**Proteins of uterine luminal fluid (histotroph) from a pregnant mare at day 14 (1 to 179 of 358)**

Uterine luminal fluid, or histotroph, was collected from a pregnant mare 14 days after ovulation. In the horse, the conceptus moves freely within the uterus at this stage and is nourished by endometrial secretions, so this fluid is the immediate maternal environment of the embryo.

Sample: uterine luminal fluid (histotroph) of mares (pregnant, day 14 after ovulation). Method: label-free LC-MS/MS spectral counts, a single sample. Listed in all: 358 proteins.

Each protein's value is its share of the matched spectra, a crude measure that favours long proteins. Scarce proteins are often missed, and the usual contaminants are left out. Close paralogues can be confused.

rank	gene	protein id	protein name	share (%)
1	ALB	P35747	Albumin	4.1
2	ACTB	P60708	Actin, cytoplasmic 1	2.3
3	HSP90AA1	Q9GKX7	Heat shock protein HSP 90-alpha	1.8
4	HSPA8	A2Q0Z1	Heat shock cognate 71 kDa protein	1.5
5	TF	P27425	Serotransferrin	1.4
6	LOC100050685	A0A9L0SFT5	Carboxylic ester hydrolase	1.4
7	GSN	Q28372	Gelsolin	1.3
8	SERPINA1	A0A5F5PRE7	Serpin family A member 1	1.2
9	H9GZT5	H9GZT5	Ig-like domain-containing protein	1.2
10	GAPDH	F6YV40	Glyceraldehyde-3-phosphate dehydrogenase	1.1
11	UBB	Q8MKD1	Polyubiquitin-B	1
12	A2M	F6RI47	Alpha-2-macroglobulin	0.99
13	LOC100147151	F7CWC8	Amine oxidase	0.96
14	EZR	F7BPT4	Ezrin	0.87
15	TUBB2A	A0A9R1SR95	Tubulin beta chain	0.87
16	SERPINC1	A0A9L0S3J2	Antithrombin-III	0.85
17	Q28388	Q28388	Uterocalin	0.8
18	PRDX1	F6S6J4	Peroxiredoxin-1	0.8
19	IGL	A0A0A1E6H1	Immmunoglobulin lambda light chain variable region	0.8
20	ALDH1A1	P15437	Aldehyde dehydrogenase 1A1	0.78
21	PADI2	F6ZCA4	Peptidyl arginine deiminase 2	0.76
22	A0A9L0RVT4	A0A9L0RVT4	CN hydrolase domain-containing protein	0.73
23	HSPB1	A0A3Q2GTN6	Heat shock protein beta-1	0.73
24	C3	A0A9L0RG95	Complement C3	0.73
25	TUBA1A	A0A3Q2GY21	Tubulin alpha chain	0.71
26	APOA1	A0A9L0RR06	Apolipoprotein A-I	0.71
27	VNN1	A0A5F5Q314	Vanin 2	0.69
28	PHGDH	F7A9G6	D-3-phosphoglycerate dehydrogenase	0.66
29	PTGR1	A0A9L0S2F1	Prostaglandin reductase 1	0.66
30	WDR1	F6Z8W0	WD repeat-containing protein 1	0.66
31	SOD3	A0A9L0SUY6	Superoxide dismutase	0.64
32	TUBB4A	F7BHV8	Tubulin beta chain	0.62
33	IGHC1	Q95M34	Immunoglobulin gamma 1 heavy chain constant region	0.6
34	EEF2	A0A3Q2IB08	Elongation factor 2	0.6
35	A2ML1	F6YA47	Alpha-2-macroglobulin like 1	0.6
36	MTHFD1	A0A9L0SVF2	C-1-tetrahydrofolate synthase, cytoplasmic	0.57
37	HSPA1B	A0A3Q2H231	Heat shock protein family A (Hsp70) member 1B	0.57
38	PPIA	F6X6A6	Peptidyl-prolyl cis-trans isomerase	0.57
39	CP	F6PQ46	Ceruloplasmin	0.57
40	A0A3Q2I7K7	A0A3Q2I7K7	Globin domain-containing protein	0.57
41	ANXA1	Q8HZM6	Annexin A1	0.55
42	hrg	A0A915VF08	Histidine-rich glycoprotein	0.55
43	CD109	A0A3Q2H3X2	CD109 antigen	0.53
44	CLU	Q29482	Clusterin	0.5
45	A0A9L0RYF4	A0A9L0RYF4	EF-hand domain-containing protein	0.5
46	UBA1	A0A9L0SGW6	Ubiquitin-like modifier-activating enzyme 1	0.5
47	ENO1	A0A3Q2IEM4	phosphopyruvate hydratase	0.5
48	MYH9	F6X485	Myosin-9	0.5
49	PKM	A0A3Q2I196	Pyruvate kinase	0.48
50	A0A9R1SM02	A0A9R1SM02	Serpin domain-containing protein	0.48
51	MYH14	A0A9L0STC4	Myosin heavy chain 14	0.46
52	Spi2-10	B5BV09	Alpha-1-antitrypsin	0.44
53	DYNC1H1	A0A9L0TRH1	Cytoplasmic dynein 1 heavy chain 1	0.44
54	EEF1A1	A2Q0Z0	Elongation factor 1-alpha 1	0.44
55	WARS1	A0A9L0R368	Tryptophan--tRNA ligase, cytoplasmic	0.41
56	HSP90AB1	Q9GKX8	Heat shock protein HSP 90-beta	0.41
57	A0A5F5PFM7	A0A5F5PFM7	Ig-like domain-containing protein	0.41
58	SERPINB6	A0A9L0SEM8	Serpin B6	0.41
59	TKT	A0A9L0SW60	Transketolase	0.41
60	CLTC	A0A3Q2GYQ4	Clathrin heavy chain	0.41
61	AGA	A0A5F5PLI4	N(4)-(Beta-N-acetylglucosaminyl)-L-asparaginase	0.39
62	PGM1	F6X8Q2	Phosphoglucomutase-1	0.39
63	IDH1	A0A9L0TM63	isocitrate dehydrogenase (NADP(+))	0.39
64	A0A9R1SNF5	A0A9R1SNF5	Phosphoglycerate kinase	0.39
65	GM2A	Q3S4D6	GM2 activator protein	0.39
66	ALDH9A1	A0A5F5PK95	4-trimethylaminobutyraldehyde dehydrogenase	0.37
67	GDI2	A0A9L0TG45	Rab GDP dissociation inhibitor	0.37
68	IQGAP1	A0A3Q2HXB2	Ras GTPase-activating-like protein IQGAP1	0.37
69	A0A9L0R5P4	A0A9L0R5P4	Adenylyl cyclase-associated protein	0.37
70	CFB	A0A3Q2IDD2	Complement factor B	0.37
71	VCP	A0A3Q2HWP9	Transitional endoplasmic reticulum ATPase	0.34
72	ACTN4	A0A3Q2I5S8	F-actin cross-linking protein	0.34
73	YWHAB	A0A9L0RLM0	Tyrosine 3-monooxygenase/tryptophan 5-monooxygenase activation protein beta	0.34
74	CNDP2	F7B5P1	Cytosolic non-specific dipeptidase	0.34
75	SELENBP1	F7CI32	Methanethiol oxidase	0.32
76	HBB	P02062	Hemoglobin subunit beta	0.32
77	FETUB	F6RRV1	Fetuin B	0.32
78	FN1	Q28377	Fibronectin	0.32
79	ACO1	A0A9L0STE1	Cytoplasmic aconitate hydratase	0.32
80	DPYSL2	A0A9L0SPS8	Dihydropyrimidinase-related protein 2	0.32
81	ITIH1	A0A9L0S1S1	Inter-alpha-trypsin inhibitor heavy chain H1	0.32
82	LOC102148236	A0A9L0RG39	Uncharacterized protein	0.32
83	MIF	F6S243	Macrophage migration inhibitory factor	0.3
84	LOC100067869	F6XWM5	Haptoglobin	0.3
85	TPP1	F6TJX5	Tripeptidyl-peptidase 1	0.3
86	STC1	A0A9L0R8G6	Stanniocalcin-1	0.3
87	PGD	A0A9L0TPP8	6-phosphogluconate dehydrogenase, decarboxylating	0.3
88	PFKP	A0A5F5PZA2	ATP-dependent 6-phosphofructokinase	0.28
89	INHBA	P55102	Inhibin beta A chain	0.28
90	ALDOA	A0A3Q2L254	Fructose-bisphosphate aldolase	0.28
91	MME	F7B8E7	Neprilysin	0.28
92	IGHM	A0A3Q2H908	Ig mu chain C region	0.28
93	MMP26	A0A3Q2I1S9	Matrix metallopeptidase 26	0.28
94	ACP5	F6WFF6	Tartrate-resistant acid phosphatase type 5	0.28
95	CFI	A0A9L0RE17	Complement factor I	0.28
96	EPS8L1	A0A9L0RE96	Epidermal growth factor receptor kinase substrate 8-like protein 1	0.25
97	FTH1	Q8MIP0	Ferritin heavy chain	0.25
98	PDCD6IP	A0A3Q2HWB5	Programmed cell death 6-interacting protein	0.25
99	PPP2R1A	A0A9L0RXT9	Protein phosphatase 2 scaffold subunit Aalpha	0.23
100	LOC100059239	A0A9L0R7H5	C4a anaphylatoxin	0.23
101	HSPD1	A0A9L0S8L8	60 kDa heat shock protein, mitochondrial	0.23
102	F6PI70	F6PI70	Ig-like domain-containing protein	0.23
103	LOC100053249	A0A9L0SSE2	glutathione transferase	0.23
104	CCT6A	F7CG77	Chaperonin containing TCP1 subunit 6A	0.23
105	HBA	P01958	Hemoglobin subunit alpha	0.23
106	CCT8	A0A9L0T8Z9	T-complex protein 1 subunit theta	0.23
107	TTR	F6UL68	Transthyretin	0.23
108	JCHAIN	A0A0B4J1C4	Joining chain of multimeric IgA and IgM	0.23
109	MAN2B1	A0A3Q2L4I6	Alpha-mannosidase	0.21
110	PDIA3	A0A9L0SBW6	Protein disulfide-isomerase	0.21
111	GALK1	F7DHW2	Galactokinase 1	0.21
112	CLIC1	F6ZHQ5	Chloride intracellular channel protein 1	0.21
113	FKBP4	A0A3Q2HX27	peptidylprolyl isomerase	0.21
114	CCT3	F6V3D5	T-complex protein 1 subunit gamma	0.21
115	ACTN1	A0A3Q2I0A5	Actinin alpha 1	0.21
116	CFL1	F7DXG8	Cofilin 1	0.21
117	F5	F7DZ01	Coagulation factor V	0.21
118	QSOX1	A0A9L0S1K0	Sulfhydryl oxidase	0.18
119	TARS1	A0A9L0SZP2	threonine--tRNA ligase	0.18
120	TMSB4	P62327	Thymosin beta-4	0.18
121	TPI1	F6TZS9	Triosephosphate isomerase	0.18
122	HEXB	F6VE62	Beta-hexosaminidase	0.18
123	USP5	A0A9L0TL35	Ubiquitin carboxyl-terminal hydrolase	0.18
124	ITIH4	A0A3Q2H3F6	Inter-alpha-trypsin inhibitor heavy chain 4	0.18
125	LAP3	A0A3Q2HRL1	Cytosol aminopeptidase	0.18
126	A0A9L0R1T4	A0A9L0R1T4	Cystatin domain-containing protein	0.18
127	APOA2	P83704	Apolipoprotein A-II	0.18
128	STIP1	F7E1X2	Stress-induced-phosphoprotein 1	0.18
129	DPYSL5	A0A3Q2LGG3	Dihydropyrimidinase-related protein 5	0.18
130	TAGLN2	F6QXN5	Transgelin	0.16
131	AHSG	A0A5F5Q0V8	Alpha-2-HS-glycoprotein	0.16
132	CORO1B	F7CVF5	Coronin	0.16
133	CHIT1	F7AJP3	Chitotriosidase-1	0.16
134	SERPINB9	A0A9L0RGU0	Serpin B8	0.16
135	SPP1	F7AYC1	Secreted phosphoprotein 1	0.16
136	H2BC17	A0A9L0RUR7	Histone H2B	0.16
137	GDI1	A0A3Q2HND7	Rab GDP dissociation inhibitor	0.16
138	PAK2	F6W0E0	non-specific serine/threonine protein kinase	0.16
139	ADH5	P19854	Alcohol dehydrogenase class-3	0.16
140	MYL6	A0A3Q2LC54	Myosin light polypeptide 6	0.16
141	KHSRP	F7A984	Far upstream element-binding protein 2	0.16
142	LGMN	F6QSX9	Legumain	0.16
143	SOD1	P00443	Superoxide dismutase [Cu-Zn]	0.16
144	ARHGDIA	F6W039	Rho GDP-dissociation inhibitor 1	0.16
145	LCN2	A0A9L0SLH9	Lipocalin 2	0.16
146	FLNB	A0A5F5PVA4	Filamin B	0.16
147	YWHAZ	A0A9L0SRR1	Tyrosine 3-monooxygenase/tryptophan 5-monooxygenase activation protein zeta	0.16
148	TPM3	A0A5F5PGV6	Nucleoporin 210 like	0.16
149	CAPZB	A0A5F5PR53	F-actin-capping protein subunit beta	0.14
150	NANS	F6YM24	N-acetylneuraminate-9-phosphate synthase	0.14
151	YAP1	F6T8H1	Transcriptional coactivator YAP1	0.14
152	F6V5H1	F6V5H1	Ig-like domain-containing protein	0.14
153	RAN	A0A3Q2HC57	GTP-binding nuclear protein Ran	0.14
154	GNS	A0A3Q2I189	N-acetylglucosamine-6-sulfatase	0.14
155	EIF4A1	F6XTN1	RNA helicase	0.14
156	KRT8	A0A5F5PVN6	Keratin, type II cytoskeletal 8	0.14
157	ITIH2	F7DAF6	Inter-alpha-trypsin inhibitor heavy chain 2	0.14
158	HDGF	F6ZN26	Heparin binding growth factor	0.14
159	P4HB	A0A9L0RNA6	Protein disulfide-isomerase	0.14
160	NHERF1	F7C1X7	Na(+)/H(+) exchange regulatory cofactor NHE-RF	0.14
161	TPPP3	A0A9L0T629	Tubulin polymerization-promoting protein family member 3	0.14
162	GC	F6T0P6	Vitamin D-binding protein	0.14
163	PAICS	A0A9L0S927	Bifunctional phosphoribosylaminoimidazole carboxylase/phosphoribosylaminoimidazole succinocarboxamide synthetase	0.14
164	CCT4	F6Z6Q7	T-complex protein 1 subunit delta	0.14
165	CTTN	F6WKM3	Src substrate cortactin	0.14
166	AKR1A1	K9K2L1	Aldo-keto reductase family 1 member A1	0.14
167	EEF1G	A2Q127	Elongation factor 1-gamma	0.14
168	GPRC5C	A0A9L0RWM3	G protein-coupled receptor class C group 5 member C	0.14
169	SLC36A2	F6RY40	Solute carrier family 36 member 2	0.14
170	HPX	F6X1I8	Hemopexin	0.14
171	A0A9L0RSJ9	A0A9L0RSJ9	Histone H4	0.14
172	HSPH1	A0A5F5PI06	Heat shock protein 105 kDa	0.14
173	HSP90B1	A0A9L0T291	Endoplasmin	0.14
174	DNAJB1	A0A9L0R2C2	DnaJ heat shock protein family (Hsp40) member B1	0.14
175	YWHAQ	A0A9L0TKC7	14-3-3 protein theta	0.14
176	PIGR	A0A9L0T780	Polymeric immunoglobulin receptor	0.14
177	GSR	F7DTP2	Glutathione reductase	0.14
178	PGM2	A0A3Q2GWI8	Phosphoglucomutase 2	0.14
179	AHNAK	A0A3Q2HJF2	AHNAK nucleoprotein	0.11

Serum-derived proteins such as albumin, serotransferrin, alpha-2-macroglobulin and complement C3 sit alongside intracellular proteins including actin, HSP90, HSC70, GAPDH and tubulins, consistent with a mix of transudate, endometrial secretion and material from shed cells. Uterocalin (P19), a lipocalin secreted by the equine endometrium during early pregnancy, is among the more abundant proteins. Values are each protein's share of the sample's total spectral counts, not absolute amounts.